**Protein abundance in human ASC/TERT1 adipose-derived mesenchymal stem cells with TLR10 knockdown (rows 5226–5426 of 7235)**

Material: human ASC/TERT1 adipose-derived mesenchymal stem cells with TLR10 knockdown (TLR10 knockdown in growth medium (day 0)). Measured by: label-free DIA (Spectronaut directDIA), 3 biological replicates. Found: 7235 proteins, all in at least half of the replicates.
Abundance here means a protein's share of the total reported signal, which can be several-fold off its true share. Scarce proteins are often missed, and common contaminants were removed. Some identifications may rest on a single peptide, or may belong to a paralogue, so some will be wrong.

rank	gene	amount (ppm)
5226	ENPP2	7.7
5227	CCDC12	7.7
5228	PAIP2	7.7
5229	PARG	7.7
5230	TGFBI	7.7
5231	CACTIN	7.7
5232	MUC19	7.7
5233	ADGRE5	7.7
5234	SLC27A4	7.7
5235	RPAP1	7.6
5236	TBCK	7.6
5237	USP13	7.6
5238	NHERF2	7.6
5239	BLOC1S6	7.6
5240	YTHDF2	7.6
5241	UBE2D2	7.6
5242	TEX15	7.6
5243	ZCCHC24	7.6
5244	PTGIS	7.6
5245	DCAF6	7.6
5246	WDR45	7.6
5247	KDSR	7.6
5248	SPTY2D1	7.6
5249	FBXO7	7.6
5250	INTS3	7.6
5251	WRAP53	7.6
5252	BTN3A3	7.6
5253	NF1	7.6
5254	SUGP1	7.6
5255	LYRM9	7.6
5256	PARP2	7.6
5257	RMC1	7.6
5258	MEA1	7.5
5259	IFT172	7.5
5260	SAP30BP	7.5
5261	DIP2B	7.5
5262	MARK2	7.5
5263	CIR1	7.5
5264	PARVB	7.5
5265	TCTN3	7.5
5266	RNF185	7.5
5267	EIF4ENIF1	7.5
5268	ECD	7.5
5269	MCUB	7.5
5270	MLST8	7.5
5271	BBS9	7.5
5272	ALG12	7.5
5273	BIRC6	7.5
5274	ITFG2	7.5
5275	GIPC2	7.5
5276	RHBDF2	7.5
5277	TBC1D10A	7.5
5278	COMMD8	7.5
5279	TEAD1	7.5
5280	POLD3	7.5
5281	TADA1	7.5
5282	CES2	7.5
5283	NEK3	7.5
5284	MYO1H	7.5
5285	MTMR14	7.4
5286	PKD2	7.4
5287	TASP1	7.4
5288	RIPOR2	7.4
5289	PHLDB2	7.4
5290	GPATCH8	7.4
5291	RASSF8	7.4
5292	ANTXR1	7.4
5293	LIN7A	7.4
5294	RIC1	7.4
5295	NDC80	7.4
5296	SRGAP2	7.4
5297	ZDHHC13	7.4
5298	BIRC2	7.4
5299	RALBP1	7.4
5300	NRXN2	7.4
5301	NPR3	7.4
5302	KIN	7.4
5303	OSGEPL1	7.4
5304	GAN	7.4
5305	HIRA	7.4
5306	PEX11B	7.4
5307	FPGS	7.4
5308	TMEM168	7.4
5309	SCOC	7.4
5310	GTF2A1	7.4
5311	CDC42EP3	7.4
5312	MRTFA	7.3
5313	TAPBPL	7.3
5314	CNOT4	7.3
5315	EXTL2	7.3
5316	ABCA5	7.3
5317	AMPD3	7.3
5318	ZNF579	7.3
5319	ABCB6	7.3
5320	CMTM6	7.3
5321	ABHD17B	7.3
5322	NKAP	7.3
5323	XXYLT1	7.3
5324	IRAK1	7.3
5325	RBM15B	7.3
5326	CFAP141	7.3
5327	GTF2E2	7.2
5328	MAPKAP1	7.2
5329	UCK1	7.2
5330	MRPL52	7.2
5331	CTU2	7.2
5332	RAF1	7.2
5333	TBC1D22A	7.2
5334	HEATR5B	7.2
5335	ZMYM4	7.2
5336	BTAF1	7.2
5337	BRI3	7.2
5338	OSBPL2	7.2
5339	OARD1	7.2
5340	C1orf43	7.2
5341	HAUS5	7.2
5342	TLE5	7.2
5343	RC3H1	7.2
5344	PPTC7	7.2
5345	HSD17B7	7.2
5346	SEPTIN6	7.2
5347	MSMO1	7.2
5348	TNFAIP8L1	7.2
5349	CHD3	7.2
5350	NDUFAF5	7.2
5351	MFAP2	7.2
5352	DCK	7.2
5353	C1QTNF5	7.2
5354	FLCN	7.2
5355	SIM2	7.1
5356	MTFR1	7.1
5357	RAPGEF2	7.1
5358	PPP2R3A	7.1
5359	ZNF706	7.1
5360	PHETA2	7.1
5361	RIOK1	7.1
5362	TEPSIN	7.1
5363	TSC2	7.1
5364	THEM4	7.1
5365	TSPAN14	7.1
5366	AKAP11	7.1
5367	RIN2	7.1
5368	EP400	7.1
5369	ZNF687	7.1
5370	CBX8	7.1
5371	UBE2G1	7.1
5372	CPNE7	7.1
5373	SUFU	7.1
5374	SMYD3	7.1
5375	SH2D4A	7
5376	DHX35	7
5377	VAV2	7
5378	IER3IP1	7
5379	CHPT1	7
5380	ACOX2	7
5381	BICD1	7
5382	L2HGDH	7
5383	METTL17	7
5384	PABIR2	7
5385	TNFRSF12A	7
5386	TECPR2	7
5387	PROS1	7
5388	SENP1	7
5389	PRKAR1B	7
5390	KLHL4	7
5391	SIK2	7
5392	AZI2	7
5393	FNBP4	7
5394	RNF40	6.9
5395	ATF7IP	6.9
5396	CDA	6.9
5397	PARP12	6.9
5398	DDX31	6.9
5399	PLPP6	6.9
5400	BRMS1L	6.9
5401	RTF2	6.9
5402	SNUPN	6.9
5403	PAXBP1	6.9
5404	GTF2E1	6.9
5405	POLR2L	6.9
5406	MAPK12	6.9
5407	RHOQ	6.9
5408	C6orf89	6.9
5409	OLFML2A	6.9
5410	MBP	6.9
5411	ARL6	6.9
5412	CYLD	6.9
5413	KIAA1191	6.9
5414	PTPRK	6.9
5415	DMAC2	6.9
5416	SLC15A4	6.9
5417	MBLAC2	6.9
5418	AP1S1	6.9
5419	ATN1	6.9
5420	CRTC3	6.8
5421	PTRH1	6.8
5422	COA4	6.8
5423	ACTN2	6.8
5424	PARP16	6.8
5425	PHF14	6.8
5426	PTPRM	6.8